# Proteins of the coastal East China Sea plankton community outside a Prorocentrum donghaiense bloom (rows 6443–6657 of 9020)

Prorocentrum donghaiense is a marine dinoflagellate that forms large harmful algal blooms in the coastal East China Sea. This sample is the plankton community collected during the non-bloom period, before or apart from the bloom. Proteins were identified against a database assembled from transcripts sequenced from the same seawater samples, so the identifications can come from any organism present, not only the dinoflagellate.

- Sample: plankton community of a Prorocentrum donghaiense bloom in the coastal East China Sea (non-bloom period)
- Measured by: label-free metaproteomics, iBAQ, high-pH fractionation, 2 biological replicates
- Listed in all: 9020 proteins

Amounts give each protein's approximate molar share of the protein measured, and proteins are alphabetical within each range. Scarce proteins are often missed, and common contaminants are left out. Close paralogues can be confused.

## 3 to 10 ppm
gene_or_accession,protein,organism
CL10197.Contig3_All,,
CL103.Contig10_All,1-102 11 316 F-type H+-transporting ATPase subunit beta,Galdieria sulphuraria
CL11332.Contig1_All,1-102 110 415 conserved unknown protein,Ectocarpus siliculosus
CL11624.Contig2_All,1-560 270 1949 hypothetical protein GUITHDRAFT_159419,Guillardia theta
CL13143.Contig1_All,1-303 26 934 predicted protein,Thalassiosira pseudonana
CL1318.Contig1_All,"1-291 174 1046 predicted protein, partial",Micromonas sp. RCC299
CL1392.Contig9_All,1-387 64 1224 ATP-dependent 26S proteasome regulatory subunit,Pfiesteria piscicida
CL14110.Contig5_All,1-297 89 979 hypothetical protein THAPSDRAFT_14638,Thalassiosira pseudonana
CL1515.Contig2_All,1-1109 206 3532 trehalose-6-phosohate synthase,Saccharina japonica
CL16533.Contig2_All,1-299 168 1064 hypothetical protein CHLNCDRAFT_26344,Chlorella variabilis
CL1714.Contig6_All,1-355 66 1130 hypothetical protein SPRG_00661,Saprolegnia parasitica
CL1789.Contig8_All,,
CL19656.Contig1_All,1-391 76 1248 UV excision repair protein Rad23,Saprolegnia parasitica
CL1982.Contig2_All,1-467 176 1576 hypothetical protein AURANDRAFT_52680,Aureococcus anophagefferens
CL20309.Contig1_All,1-457 68 1438 cellulase,Lingulodinium polyedrum
CL20776.Contig3_All,"1-546 409 2046 3,4-dihydroxy-2-butanone kinase, putative",Medicago truncatula
CL21294.Contig2_All,1-269 350 1156 predicted protein,Thalassiosira pseudonana
CL21336.Contig3_All,1-454 390 1751 PREDICTED: reticuline oxidase-like protein-like,Cucumis sativus
CL214.Contig21_All,"Ribulose bisphosphate carboxylase, chloroplastic",Heterocapsa triquetra
CL23050.Contig1_All,1-730 204 2393 heat shock protein Hsp90,Thalassiosira pseudonana
CL23591.Contig2_All,1-224 214 885 hypothetical protein AURANDRAFT_66085,Aureococcus anophagefferens
CL23794.Contig3_All,1-522 36 1601 hypothetical protein PHYSODRAFT_556010,Phytophthora sojae
CL23835.Contig4_All,1-663 58 2046 luciferin-binding protein,Alexandrium catenella
CL2416.Contig2_All,1-604 91 1902 predicted protein,Micromonas sp. RCC299
CL24464.Contig7_All,1-1025 417 3491 serine palmitoyltransferase 1,Emiliania huxleyi
CL25173.Contig1_All,"1-300 1 900 PREDICTED: chaperonin CPN60-like 1, mitochondrial",Brassica rapa
CL2648.Contig3_All,"1-286 244 1101 predicted protein, partial",Micromonas sp. RCC299
CL27841.Contig2_All,"1-333 121 1119 hypothetical protein AURANDRAFT_20040, partial",Aureococcus anophagefferens
CL28031.Contig3_All,,
CL28849.Contig1_All,1-380 2 1141 hypothetical protein CHLNCDRAFT_59361,Chlorella variabilis
CL2912.Contig1_All,1-203 58 666 hypothetical protein EMIHUDRAFT_433781,Emiliania huxleyi
CL30860.Contig2_All,1-264 227 1018 Aldo/keto reductase,Coccomyxa subellipsoidea
CL32348.Contig1_All,1-336 37 1044 hypothetical protein EMIHUDRAFT_69724,Emiliania huxleyi
CL3242.Contig6_All,1-228 131 814 eukaryotic initiation factor 4E,Pfiesteria piscicida
CL32497.Contig1_All,1-542 126 1751 predicted protein,Phaeodactylum tricornutum
CL32867.Contig1_All,1-85 143 397 PREDICTED: probable ADP-ribosylation factor GTPase-activating protein AGD11,Nicotiana sylvestris
CL33503.Contig3_All,1-198 1 594 ATP synthase delta chain,Prorocentrum minimum
CL33687.Contig3_All,1-485 68 1522 hypothetical protein AURANDRAFT_71340,Aureococcus anophagefferens
CL34553.Contig3_All,1-330 27 1016 hypothetical protein THAOC_16609,Thalassiosira oceanica
CL34811.Contig2_All,1-311 46 978 conserved hypothetical protein,Phytophthora infestans
CL3598.Contig2_All,1-111 16 348 putative histone H2B,Emiliania huxleyi
CL36989.Contig1_All,"1-219 3 659 light-harvesting protein, partial",Symbiodinium sp. C3
CL3702.Contig8_All,,
CL38013.Contig1_All,"1-219 95 751 peptidase, putative",Phytophthora infestans
CL38163.Contig3_All,1-769 29 2335 ABC transporter/cobalt transport family protein,Micromonas pusilla
CL38668.Contig2_All,1-208 123 746 eukaryotic initiation factor 4E,Pfiesteria piscicida
CL39825.Contig1_All,"1-364 59 1150 n-acetyl-gamma-glutamyl-phosphate reductase, urea cycle",Thalassiosira pseudonana
CL40700.Contig2_All,"1-199 124 720 hypothetical protein, variant",Phytophthora parasitica
CL41764.Contig2_All,,
CL42206.Contig1_All,1-513 121 1659 hypothetical protein THAOC_35742,Thalassiosira oceanica
CL4267.Contig1_All,1-270 3 812 PREDICTED: uncharacterized transmembrane protein DDB_G0289901,Brassica rapa
CL45559.Contig1_All,1-278 110 943 proteasome subunit alpha type 3,Thalassiosira pseudonana
CL45671.Contig2_All,1-294 104 985 hypothetical protein H310_03433,Aphanomyces invadans
CL45727.Contig2_All,1-323 97 1065 hypothetical protein L917_15802,Phytophthora parasitica
CL45847.Contig2_All,1-486 76 1533 predicted protein,Micromonas sp. RCC299
CL4635.Contig3_All,1-438 116 1429 hypothetical protein F441_18056,Phytophthora parasitica
CL46553.Contig2_All,1-456 106 1473 PREDICTED: aldehyde dehydrogenase family 3 member H1,Phoenix dactylifera
CL484.Contig4_All,1-581 91 1833 APS kinase/ATP sulfurlyase/pyrophosphatase fusion protein,Phytophthora infestans
CL48491.Contig2_All,1-239 117 833 predicted protein,Physcomitrella patens
CL49069.Contig2_All,1-542 221 1846 asparagine synthetase (ISS),Ostreococcus tauri
CL4922.Contig1_All,,
CL50349.Contig4_All,,
CL50983.Contig1_All,1-361 474 1556 thylakoid ascorbate peroxidase,Triticum aestivum
CL52249.Contig2_All,,
CL53895.Contig3_All,1-177 102 632 conserved hypothetical protein,Ricinus communis
CL5397.Contig4_All,1-567 42 1742 predicted protein,Micromonas sp. RCC299
CL54059.Contig2_All,1-244 42 773 hypothetical protein PPTG_14734,Phytophthora parasitica
CL54349.Contig2_All,1-623 54 1922 hypothetical protein JCGZ_16608,Jatropha curcas
CL55331.Contig2_All,1-308 120 1043 hypothetical protein SELMODRAFT_179125,Selaginella moellendorffii
CL55596.Contig1_All,1-289 202 1068 PREDICTED: hypersensitive-induced response protein 1-like,Nicotiana sylvestris
CL56547.Contig1_All,"1-373 40 1158 hypothetical protein M569_11695, partial",Genlisea aurea
CL5767.Contig3_All,1-424 2 1273 predicted protein,Ostreococcus lucimarinus
CL5814.Contig1_All,1-95 153 437 aspartate carbamoyltransferase,Amphidinium carterae
CL6147.Contig1_All,1-535 15 1619 CAMK/CDPK protein kinase,Saprolegnia diclina
CL6166.Contig2_All,1-365 49 1143 hypothetical protein EMIHUDRAFT_224152,Emiliania huxleyi
CL61895.Contig2_All,1-482 699 2144 3R-hydroxyacyl-[acyl carrier protein] dehydrase,Phaeodactylum tricornutum
CL6258.Contig1_All,,
CL63282.Contig1_All,1-370 184 1293 unnamed protein product,Albugo candida
CL64504.Contig1_All,1-410 142 1371 hypothetical protein THAOC_31113,Thalassiosira oceanica
CL64622.Contig1_All,1-311 47 979 tpr-repeat protein,Nannochloropsis gaditana
CL64721.Contig2_All,1-394 23 1204 hypothetical protein GUITHDRAFT_144876,Guillardia theta
CL6561.Contig2_All,1-215 858 1502 hypothetical protein EMIHUDRAFT_357110,Emiliania huxleyi
CL66124.Contig2_All,1-212 462 1097 hypothetical protein EMIHUDRAFT_372179,Emiliania huxleyi
CL66235.Contig1_All,"1-525 36 1610 T-complex protein 1, zeta subunit",Phytophthora parasitica
CL66451.Contig1_All,1-289 95 961 putrescine aminopropyltransferase (spermidine synthase),Chondrus crispus
CL66994.Contig3_All,1-605 4 1818 predicted protein,Micromonas sp. RCC299
CL67792.Contig3_All,1-225 155 829 hypothetical protein EMIHUDRAFT_74149,Emiliania huxleyi
CL68347.Contig2_All,1-142 1 426 hypothetical protein AURANDRAFT_24327,Aureococcus anophagefferens
CL68709.Contig27_All,1-415 68 1312 PREDICTED: DEAD-box ATP-dependent RNA helicase 56-like,Pyrus x
CL68786.Contig1_All,"1-331 87 1079 gdp-d-mannose 4,6-dehydratase",Thalassiosira pseudonana
CL68792.Contig1_All,1-266 1 798 ribosomal protein S3a,Karlodinium veneficum
CL7233.Contig1_All,1-138 5 418 hypothetical protein EMIHUDRAFT_239101,Emiliania huxleyi
CL7535.Contig2_All,1-293 600 1478 hypothetical protein EMIHUDRAFT_62944,Emiliania huxleyi
CL7662.Contig4_All,"1-1258 170 3943 ATP-binding cassette transporter, subfamily B, member 14, group MDR/PGP protein PpABCB14",Physcomitrella patens
CL7959.Contig4_All,1-239 107 823 hypothetical protein PHYSODRAFT_322344,Phytophthora sojae
CL9478.Contig12_All,,Brassica napus
CL9832.Contig2_All,1-275 460 1284 hypothetical protein PHYSODRAFT_566643,Phytophthora sojae
CL993.Contig7_All,,Prorocentrum minimum
Unigene100438_All,1-408 176 1399 hypothetical protein EMIHUDRAFT_203948,Emiliania huxleyi
Unigene100887_All,1-167 128 628 vacuolar protein sorting protein 24,Emiliania huxleyi
Unigene101077_All,1-186 73 630 hypothetical protein CHLNCDRAFT_56085,Chlorella variabilis
Unigene101126_All,1-413 159 1397 Similarities to Heat shock protein 70-probable alternative splicing,Ectocarpus siliculosus
Unigene103706_All,1-411 31 1263 hypothetical protein M569_06617,Genlisea aurea
Unigene106440_All,,
Unigene107422_All,1-218 88 741 predicted protein,Thalassiosira pseudonana
Unigene109020_All,,
Unigene110445_All,"1-152 1 456 light-harvesting protein, partial",Symbiodinium sp. C3
Unigene113265_All,1-93 70 348 predicted protein,Micromonas pusilla
Unigene113748_All,,
Unigene114913_All,1-190 42 611 predicted protein,Physcomitrella patens
Unigene117185_All,"1-559 94 1770 hypothetical protein EMIHUDRAFT_123588, partial",Emiliania huxleyi
Unigene117751_All,"1-193 92 670 hypothetical protein GUITHDRAFT_162722, partial",Guillardia theta
Unigene120509_All,1-240 110 829 hypothetical protein CHLNCDRAFT_56644,Chlorella variabilis
Unigene1207_All,1-509 1025 2551 unnamed protein product,Albugo candida
Unigene121980_All,1-608 244 2067 unnamed protein product,Blastocystis hominis
Unigene123251_All,1-218 270 923 predicted protein,Micromonas sp. RCC299
Unigene123692_All,"1-130 223 612 hypothetical protein EMIHUDRAFT_52144, partial",Emiliania huxleyi
Unigene128626_All,1-207 29 649 predicted protein,Physcomitrella patens
Unigene13122_All,1-142 60 485 40S ribosomal S14,Prorocentrum minimum
Unigene137354_All,1-449 44 1390 hypothetical protein EMIHUDRAFT_440947,Emiliania huxleyi
Unigene138151_All,"1-361 10 1092 chloroplast sedoheptulose-1,7-bisphosphatase",Lingulodinium polyedrum
Unigene1381_All,1-427 3019 4299 hypothetical protein CHLNCDRAFT_142124,Chlorella variabilis
Unigene138441_All,1-841 154 2676 hypothetical protein SDRG_12417,Saprolegnia diclina
Unigene139999_All,1-516 113 1660 hypothetical protein PRUPE_ppa004669mg,Prunus persica
Unigene140671_All,"1-209 88 714 hypothetical protein AURANDRAFT_68395, partial",Aureococcus anophagefferens
Unigene142780_All,1-351 197 1249 hypothetical protein EMIHUDRAFT_241315,Emiliania huxleyi
Unigene143122_All,1-338 113 1126 hypothetical protein PHYSODRAFT_311534,Phytophthora sojae
Unigene145465_All,1-164 52 543 chloroplast light harvesting complex protein,Heterocapsa triquetra
Unigene146943_All,1-264 36 827 predicted protein,Thalassiosira pseudonana
Unigene149374_All,1-281 103 945 hypothetical protein GUITHDRAFT_84771,Guillardia theta
Unigene150207_All,1-267 68 868 isomerase triosephosphate isomerase,Phaeodactylum tricornutum
Unigene15211_All,,
Unigene157385_All,1-370 827 1936 hypothetical protein VOLCADRAFT_77582,Volvox carteri
Unigene158852_All,1-398 285 1478 SNARE associated Golgi protein,Ostreococcus tauri
Unigene159817_All,,
Unigene161451_All,1-420 458 1717 hypothetical protein GUITHDRAFT_117470,Guillardia theta
Unigene161689_All,1-95 99 383 hypothetical protein SDRG_09310,Saprolegnia diclina
Unigene161911_All,1-395 49 1233 hypothetical protein EMIHUDRAFT_464156,Emiliania huxleyi
Unigene17458_All,,
Unigene175626_All,1-407 55 1275 glyceraldehyde-3-phosphate dehydrogenase,Prorocentrum minimum
Unigene177146_All,1-127 503 883 PREDICTED: two-on-two hemoglobin-3-like,Phoenix dactylifera
Unigene17779_All,1-233 3 701 chloroplast phosphoribulokinase,Lingulodinium polyedrum
Unigene178182_All,1-750 98 2347 hypothetical protein AURANDRAFT_37371,Aureococcus anophagefferens
Unigene178563_All,"1-529 44 1630 hypothetical protein, variant, partial",Phytophthora parasitica
Unigene178769_All,1-477 23 1453 predicted protein,Physcomitrella patens
Unigene179742_All,1-270 44 853 expressed protein,Chlorella variabilis
Unigene180820_All,1-588 2 1765 Arginine-tRNA ligase,Auxenochlorella protothecoides
Unigene181156_All,1-272 85 900 PREDICTED: prostaglandin E synthase 2-like isoform X1,Nelumbo nucifera
Unigene184945_All,1-248 81 824 PREDICTED: 60S ribosomal protein L7-2,Nelumbo nucifera
Unigene187903_All_1,,
Unigene192693_All,1-130 2 391 hypothetical protein PHAVU_005G161300g,Phaseolus vulgaris
Unigene1966_All,1-358 56 1129 predicted protein,Phaeodactylum tricornutum
Unigene1973_All,1-283 214 1062 hypothetical protein EMIHUDRAFT_117735,Emiliania huxleyi
Unigene20662_All,1-201 91 693 conserved hypothetical protein,Pfiesteria piscicida
Unigene210728_All,1-100 2 301 hypothetical protein THAPSDRAFT_29506,Thalassiosira pseudonana
Unigene21889_All,1-342 131 1156 CAMK protein kinase,Saprolegnia diclina
Unigene21894_All,,
Unigene21933_All,1-354 598 1659 hypothetical protein M569_01029,Genlisea aurea
Unigene241645_All,,
Unigene24379_All,,Hevea brasiliensis
Unigene25663_All_1,,
Unigene26607_All,1-251 32 784 light-harvesting protein,Nannochloropsis gaditana
Unigene267314_All,1-80 13 252 putative beta-type carbonic anhydrase,Pleurochrysis haptonemofera
Unigene279855_All,1-152 7 462 chloroplast soluble peridinin-chlorophyll a-binding protein precursor,Symbiodinium pilosum
Unigene291536_All,1-127 68 448 hypothetical protein SELMODRAFT_437890,Selaginella moellendorffii
Unigene29648_All,,
Unigene33134_All,1-368 100 1203 Fructose-bisphosphatase,Ectocarpus siliculosus
Unigene3522_All,1-167 57 557 chloroplast cytochrome c6,Heterocapsa triquetra
Unigene362417_All,1-114 298 639 hypothetical protein EMIHUDRAFT_432820,Emiliania huxleyi
Unigene3628_All,1-227 17 697 PREDICTED: GDSL esterase/lipase At5g62930,Brachypodium distachyon
Unigene36706_All,1-378 81 1214 conserved hypothetical protein,Karlodinium veneficum
Unigene383805_All,1-150 2 451 extrinsic protein in photosystem II,Chaetoceros gracilis
Unigene386612_All,1-260 1 780 predicted protein,Phaeodactylum tricornutum
Unigene39621_All,"1-622 9 1874 predicted protein, partial",Ostreococcus lucimarinus
Unigene40796_All,1-978 322 3255 Valine--tRNA ligase,Ectocarpus siliculosus
Unigene40878_All,1-545 101 1735 atp-binding cassette sub-family b member 9,Nannochloropsis gaditana
Unigene4145_All,1-349 79 1125 hypothetical protein VOLCADRAFT_104016,Volvox carteri
Unigene418376_All,,
Unigene43401_All,1-230 114 803 hypothetical protein EMIHUDRAFT_112037,Emiliania huxleyi
Unigene436890_All,1-400 121 1320 predicted protein,Thalassiosira pseudonana
Unigene443231_All,1-114 34 375 putative histone H2B,Emiliania huxleyi
Unigene448162_All,1-103 1 309 extrinsic protein in photosystem II,Chaetoceros gracilis
Unigene45392_All,1-240 112 831 hypothetical protein EMIHUDRAFT_62877,Emiliania huxleyi
Unigene45716_All,1-305 174 1088 hypothetical protein EMIHUDRAFT_104358,Emiliania huxleyi
Unigene463555_All,1-285 109 963 unnamed protein product,Albugo candida
Unigene46522_All,1-198 165 758 predicted protein,Micromonas pusilla
Unigene490493_All,1-129 11 397 predicted protein,Thalassiosira pseudonana
Unigene49145_All,1-167 27 527 hypothetical protein THAOC_22544,Thalassiosira oceanica
Unigene497633_All,1-218 19 672 hypothetical protein THAOC_27931,Thalassiosira oceanica
Unigene50086_All,1-319 54 1010 chloroplast cytochrome f,Heterocapsa triquetra
Unigene505700_All,1-448 30 1373 diadinoxanthin de-epoxidase,Thalassiosira pseudonana
Unigene5188_All,1-134 56 457 predicted protein,Phaeodactylum tricornutum
Unigene53175_All,"1-523 25 1593 T-complex protein 1, theta subunit",Aphanomyces astaci
Unigene532683_All,1-191 3 575 hypothetical protein EMIHUDRAFT_434249,Emiliania huxleyi
Unigene5541_All,1-521 248 1810 hypothetical protein AURANDRAFT_63942,Aureococcus anophagefferens
Unigene554744_All,1-94 1 282 arginine/serine-rich splicing factor4-like,Pfiesteria piscicida
Unigene57622_All,1-355 9 1073 hypothetical protein GUITHDRAFT_96472,Guillardia theta
Unigene57871_All,,
Unigene60395_All,"1-530 247 1836 ABC transporter protein, partial",Emiliania huxleyi
Unigene61729_All,1-816 53 2500 hypothetical protein L915_01976,Phytophthora parasitica
Unigene61745_All,1-329 900 1886 hypothetical protein AURANDRAFT_66116,Aureococcus anophagefferens
Unigene61978_All,"1-446 30 1367 Protein disulfide-isomerase, PDIA-5 Membrane",Chondrus crispus
Unigene64847_All,1-174 509 1030 hypothetical protein THAPSDRAFT_262163,Thalassiosira pseudonana
Unigene6530_All,1-317 119 1069 short-chain dehydrogenase reductase sdr,Nannochloropsis gaditana
Unigene65459_All,1-333 2 1000 ubiquitin carboxyl-terminal hydrolase 6,Arabidopsis thaliana
Unigene68738_All,"1-233 52 750 PREDICTED: yrdC domain-containing protein, mitochondrial isoform X3",Nicotiana sylvestris
Unigene78615_All,1-369 3 1109 unknown,Heterocapsa triquetra
Unigene80131_All,1-745 317 2551 hypothetical protein EMIHUDRAFT_432641,Emiliania huxleyi
Unigene83465_All,1-442 433 1758 hypothetical protein EMIHUDRAFT_441704,Emiliania huxleyi
Unigene84201_All,"1-174 263 784 peptidyl-prolyl cis-trans isomerase, cyclophilin type",Karlodinium veneficum
Unigene85775_All,1-271 3 815 T-complex protein 1 subunit eta,Saprolegnia diclina
Unigene89241_All,,
Unigene9288_All,1-233 29 727 proteasome subunit alpha type 2,Nannochloropsis gaditana
Unigene94397_All,1-150 42 491 predicted protein,Thalassiosira pseudonana
Unigene98844_All,1-1209 3463 7089 hypothetical protein EMIHUDRAFT_110305,Emiliania huxleyi